## sek – Staphylococcal enterotoxin K in Staphylococcus aureus

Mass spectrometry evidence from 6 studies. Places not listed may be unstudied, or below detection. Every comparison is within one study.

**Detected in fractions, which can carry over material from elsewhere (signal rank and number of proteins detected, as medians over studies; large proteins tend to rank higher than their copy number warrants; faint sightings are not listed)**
cultured cells, culture medium: rank 53 of 500 (3 studies, 31 to 75)

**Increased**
6 µM L15 (5 h) vs DMSO [Staphylococcus aureus USA300 Lac (JE2) cells]: 2.1-fold (n=4)
growth in milk vs growth on bovine serum [Staphylococcus aureus JE2 (MRSA) cultures grown on agar]: 5.3-fold (n=5)

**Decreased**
xdrA mutant vs wild type, stationary phase (15 h) [secreted proteins (TCA-precipitated culture supernatant) of Staphylococcus aureus USA300 LAC grown in TSB for 15 h]: 2.3-fold (n=3)
16 h vs 3 h of growth [secreted proteins from Staphylococcus aureus USA300 LAC cultures grown in TSB]: 3.8-fold (n=4)
cefazolin (16 µg/mL) vs untreated [Staphylococcus aureus USA300 JE2 cultures in BHI broth]: 7.9-fold (n=3)
growth on bovine serum vs growth on BHI [Staphylococcus aureus JE2 (MRSA) cultures grown on agar]: 9.5-fold (n=5)
growth in milk vs growth on BHI [Staphylococcus aureus JE2 (MRSA) cultures grown on agar]: 1.9-fold (n=5)